UBA52, Ubiquitin-ribosomal protein eL40 fusion protein, Sus scrofa [P63053]

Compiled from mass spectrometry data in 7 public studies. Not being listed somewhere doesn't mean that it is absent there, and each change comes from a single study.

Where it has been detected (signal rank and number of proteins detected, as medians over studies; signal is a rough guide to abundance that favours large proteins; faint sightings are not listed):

- muscle satellite cells — rank 12 of 2700 (1 study)
- airway leukocytes — rank 28 of 2400 (1 study)
- heart left ventricle — rank 82 of 3500 (1 study)
- sperm — rank 120 of 1700 (1 study)
- liver — rank 160 of 1500 (1 study)
- liver — rank 200 of 1900 (1 study)

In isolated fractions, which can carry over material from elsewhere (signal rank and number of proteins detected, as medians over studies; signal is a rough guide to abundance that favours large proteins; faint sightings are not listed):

- small intestine, extracellular matrix — rank 45 of 700 (1 study)
- stomach, extracellular matrix — rank 150 of 560 (1 study)